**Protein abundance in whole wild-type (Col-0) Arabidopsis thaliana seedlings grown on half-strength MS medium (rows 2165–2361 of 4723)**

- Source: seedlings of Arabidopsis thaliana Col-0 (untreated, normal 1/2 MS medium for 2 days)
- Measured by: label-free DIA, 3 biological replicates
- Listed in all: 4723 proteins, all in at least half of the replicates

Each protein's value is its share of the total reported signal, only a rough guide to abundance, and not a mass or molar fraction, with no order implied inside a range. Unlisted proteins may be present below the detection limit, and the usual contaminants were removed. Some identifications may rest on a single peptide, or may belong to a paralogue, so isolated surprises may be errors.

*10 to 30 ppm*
- AAE15 – Long-chain-fatty-acid--[acyl-carrier-protein] ligase AEE15, chloroplastic
- ABC1K1 – Protein ACTIVITY OF BC1 COMPLEX KINASE 1, chloroplastic
- ABC1K3 – Protein ACTIVITY OF BC1 COMPLEX KINASE 3, chloroplastic
- ABC1K8 – Protein ACTIVITY OF BC1 COMPLEX KINASE 8, chloroplastic
- ABCF3 – ABC transporter F family member 3
- AHB1 – Anaerobic nitrite reductase AHB1
- AIG2LC – AIG2-like protein C
- AIR12 – Auxin-induced in root cultures protein 12
- ALEU – Thiol protease aleurain
- ALIS4 – Putative ALA-interacting subunit 4
- ALY2 – THO complex subunit 4B
- AOC3 – Allene oxide cyclase 3, chloroplastic
- APG – GDSL esterase/lipase APG
- APG3 – Peptide chain release factor APG3, chloroplastic
- At1g04970 – Putative BPI/LBP family protein At1g04970
- At1g07360 – Zinc finger CCCH domain-containing protein 4
- At1g11360 – UspA domain-containing protein
- At1g14710 – (thale cress) hypothetical protein
- At1g18980 – Germin-like protein subfamily T member 2
- AT1G19740.1
- At1g20370 – F14O10.3 protein
- At1g28350 – Tyrosine--tRNA ligase 2, cytoplasmic
- AT1G29310.1
- At1g53645 – Uncharacterized protein At1g53645
- At1g53760 – (thale cress) hypothetical protein
- At1g54290 – Protein translation factor SUI1 homolog 2
- At1g60990 – Putative transferase At1g60990, chloroplastic
- At1g62600 – Flavin-containing monooxygenase FMO GS-OX-like 4
- At1g63310 – Uncharacterized protein At1g63310
- At1g73180 – Eukaryotic translation initiation factor 2A
- At1g78150 – (thale cress) hypothetical protein
- At1g78820 – EP1-like glycoprotein 1
- At2g23820 – 5'-deoxynucleotidase
- At2g25310 – ER membrane protein complex subunit-like protein (DUF2012)
- At2g25355 – Ribosomal RNA-processing protein 40
- At2g25430 – Putative clathrin assembly protein At2g25430
- At2g25670 – (thale cress) hypothetical protein
- At2g30170 – Probable protein phosphatase 2C 26
- At3g04650 – AT3g04650/F7O18_13
- At3g05150 – Sugar transporter ERD6-like 8
- At3g08030 – Uncharacterized protein At3g08030
- AT3G23700.1
- At3g26380 – Alpha-galactosidase
- At3g45770 – Enoyl-[acyl-carrier-protein] reductase, mitochondrial
- At3g59040 – Pentatricopeptide repeat-containing protein At3g59040
- At3g60040 – F-box/LRR-repeat protein At3g60040
- AT3G61540.1
- At3g63260 – non-specific serine/threonine protein kinase
- At4g01037 – Protein WHAT'S THIS FACTOR 1 homolog, chloroplastic
- At4g01883 – Coenzyme Q-binding protein COQ10 START domain-containing protein
- At4g09750 – NAD(P)-binding Rossmann-fold superfamily protein
- At4g12390 – (thale cress) hypothetical protein
- AT4G16450.1
- At4g18030 – Probable methyltransferase PMT14
- AT4G20760.1
- At4g22490 – RCc3-like protein
- At4g29490 – Xaa-Pro dipeptidase
- At4g34215 – Probable carbohydrate esterase At4g34215
- At4g36530 – AT4G36530 protein
- At4g37190 – Protein misato homolog 1
- At5g02740 – Uncharacterized protein At5g02740
- At5g04600 – (thale cress) hypothetical protein
- At5g09620 – Octicosapeptide/Phox/Bem1p family protein
- At5g11330 – FAD-binding domain-containing protein
- At5g15910 – NAD(P)-binding Rossmann-fold superfamily protein
- At5g22480 – Zinc finger ZPR1-type domain-containing protein
- At5g24460 – Uncharacterized protein
- At5g27990 – Pre-rRNA-processing protein TSR2
- At5g35970 – AT5G35970 protein
- AT5G43400.1
- At5g48840 – Pantoate--beta-alanine ligase
- At5g52410 – Oxidoreductase/transition metal ion-binding protein
- At5g52420 – DUF7733 domain-containing protein
- At5g64250 – Uncharacterized protein
- At5g64270 – Nuclear protein-like
- ATAB2 – Protein TAB2 homolog, chloroplastic
- BGAL6 – Beta-galactosidase 6
- BGAL8 – Beta-galactosidase 8
- CCS1 – Cytochrome c biogenesis protein CCS1, chloroplastic
- CDI – Protein CDI
- ChlADR2 – NADPH-dependent aldehyde reductase 2, chloroplastic
- CHR4 – Protein CHROMATIN REMODELING 4
- CJD1 – Protein CHLOROPLAST J-LIKE DOMAIN 1, chloroplastic
- CLC-A – Chloride channel protein CLC-a
- CPN60B4 – Chaperonin 60 subunit beta 4, chloroplastic
- CS26 – S-sulfo-L-cysteine synthase (O-acetyl-L-serine-dependent), chloroplastic
- CSN2 – COP9 signalosome complex subunit 2
- CSN7 – COP9 signalosome complex subunit 7
- CSP3 – Cold shock domain-containing protein 3
- CTPA2 – Carboxyl-terminal-processing peptidase 2, chloroplastic
- CuAOalpha2 – Amine oxidase [copper-containing] alpha 2, peroxisomal
- CYOP – Probable cytosolic oligopeptidase A
- CYP51G1 – Sterol 14-demethylase
- CYTB5-E – Cytochrome b5 isoform E
- DHDPS1 – 4-hydroxy-tetrahydrodipicolinate synthase 1, chloroplastic
- DJ1F – DJ-1 protein homolog F
- DRG1 – Developmentally-regulated G-protein 1
- DRP1E – Phragmoplastin DRP1E
- ERD3 – Probable methyltransferase PMT21
- ETFA – Electron transfer flavoprotein subunit alpha, mitochondrial
- EXL2 – Protein EXORDIUM-like 2
- FACE1 – CAAX prenyl protease 1 homolog
- FHY1 – Flavin mononucleotide hydrolase 1, chloroplatic
- FPS1 – Farnesyl pyrophosphate synthase 1, mitochondrial
- FPS2 – Farnesyl pyrophosphate synthase 2
- FTIP4 – FT-interacting protein 4
- FTSH12 – ATP-dependent zinc metalloprotease FTSH 12, chloroplastic
- FTSH3 – ATP-dependent zinc metalloprotease FTSH 3, mitochondrial
- FUC95A – Alpha-L-fucosidase 2
- FYPP1 – Phytochrome-associated serine/threonine-protein phosphatase 1
- G6PD3 – Glucose-6-phosphate 1-dehydrogenase 3, chloroplastic
- GAE6 – UDP-glucuronate 4-epimerase 6
- GDPDL3 – Glycerophosphodiester phosphodiesterase GDPDL3
- GEM – GLABRA2 expression modulator
- GLDH – L-galactono-1,4-lactone dehydrogenase, mitochondrial
- GLUTRBP – Glutamyl-tRNA reductase-binding protein, chloroplastic
- GNAT8 – GCN5-related N-acetyltransferase 8
- GPAT4 – Glycerol-3-phosphate 2-O-acyltransferase 4
- HCC1 – Protein SCO1 homolog 1, mitochondrial
- HDT3 – Histone deacetylase HDT3
- HINT1 – Adenylylsulfatase HINT1
- HIPP26 – Heavy metal-associated isoprenylated plant protein 26
- HSP90-1 – Heat shock protein 90-1
- HTD1 – Protein HEAT STRESS TOLERANT DWD 1
- IMP1B – Mitochondrial ATP-independent inner membrane protease subunit 2
- IPT9 – tRNA dimethylallyltransferase 9
- IQD2 – Protein IQ-DOMAIN 2
- IVD – Isovaleryl-CoA dehydrogenase, mitochondrial
- JMJ30 – Lysine-specific demethylase JMJ30
- KINB2 – SNF1-related protein kinase regulatory subunit beta-2
- KLCR1 – Protein KINESIN LIGHT CHAIN-RELATED 1
- KPNB1 – Importin subunit beta-1
- LAC7 – Laccase-7
- LACS6 – Long chain acyl-CoA synthetase 6, peroxisomal
- LLP – Lectin-like protein
- LON1 – Lon protease homolog 1, mitochondrial
- LUT2 – Lycopene epsilon cyclase, chloroplastic
- MDC12.19 – Protein GET4
- MPC3 – Mitochondrial pyruvate carrier 3
- MSRA3 – Peptide methionine sulfoxide reductase A3
- MSRB2 – Peptide methionine sulfoxide reductase B2, chloroplastic
- MSRB6 – Peptide methionine sulfoxide reductase B6
- NIFU4 – NifU-like protein 4, mitochondrial
- NLP2 – Deaminated glutathione amidase, chloroplastic/cytosolic
- NPF8.3 – Protein NRT1/ PTR FAMILY 8.3
- NUDT26 – Nudix hydrolase 26, chloroplastic
- NUDT7 – Nudix hydrolase 7
- OST3B – Probable dolichyl-diphosphooligosaccharide--protein glycosyltransferase subunit 3B
- PAT1 – Anthranilate phosphoribosyltransferase, chloroplastic
- PDIL1-6 – Protein disulfide isomerase-like 1-6
- PER47 – Peroxidase 47
- PER69 – Peroxidase 69
- PGDH2 – D-3-phosphoglycerate dehydrogenase 2, chloroplastic
- PHT4;4 – Ascorbate transporter, chloroplastic
- PIRL9 – Plant intracellular Ras-group-related LRR protein 9
- PKP3 – Plastidial pyruvate kinase 3, chloroplastic
- PLSP1 – Chloroplast processing peptidase
- PMAT1 – Phenolic glucoside malonyltransferase 1
- PRF3 – Profilin-3
- PTAC12 – Protein PLASTID TRANSCRIPTIONALLY ACTIVE 12, chloroplastic
- PTAC2 – Pentatricopeptide repeat-containing protein At1g74850, chloroplastic
- PURA1 – Transcription factor Pur-alpha 1
- PUX10 – Plant UBX domain-containing protein 10
- PVA11 – Vesicle-associated protein 1-1
- PYG7 – Tetratricopeptide repeat domain-containing protein PYG7, chloroplastic
- RH14 – DEAD-box ATP-dependent RNA helicase 14
- RID2 – 18S rRNA (guanine-N(7))-methyltransferase RID2
- rpl20 – Large ribosomal subunit protein bL20c
- RPL26B – Large ribosomal subunit protein uL24y
- RPL30B – Large ribosomal subunit protein eL30y
- RPP1B – Large ribosomal subunit protein P1z
- RPS11B – Small ribosomal subunit protein uS17y
- RPS2C – Small ribosomal subunit protein uS5x
- RPS9M – Small ribosomal subunit protein uS9m
- SBE2.1 – 1,4-alpha-glucan-branching enzyme 2-1, chloroplastic/amyloplastic
- SBT1.8 – Subtilisin-like protease SBT1.8
- SCPL48 – Serine carboxypeptidase-like 48
- SEC24A – Protein transport protein SEC24 A
- SECE1 – Preprotein translocase subunit SECE1
- SNAT2 – GCN5-related N-acetyltransferase 1, chloroplastic
- SQD2 – Sulfoquinovosyl transferase SQD2
- SYT5 – Synaptotagmin-5
- TIC20-II – Protein TIC 20-II, chloroplastic
- TMN1 – Transmembrane 9 superfamily member 1
- TMN2 – Transmembrane 9 superfamily member 2
- TOC34 – Translocase of chloroplast 34, chloroplastic
- TOL9 – TOM1-like protein 9
- TPLATE – Protein TPLATE
- UBA2 – Ubiquitin-activating enzyme E1 2
- UBC27 – Ubiquitin-conjugating enzyme E2 27
- UBC7 – Ubiquitin-conjugating enzyme E2 7
- UGGT – UDP-glucose:glycoprotein glucosyltransferase
- UGT85A2 – UDP-glycosyltransferase 85A2
- UKL2 – Uridine/cytidine kinase UKL1, chloroplastic
- VIP3 – WD repeat-containing protein VIP3
- VPS32.2 – Vacuolar protein sorting-associated protein 32 homolog 2
- XTH24 – Xyloglucan endotransglucosylase/hydrolase protein 24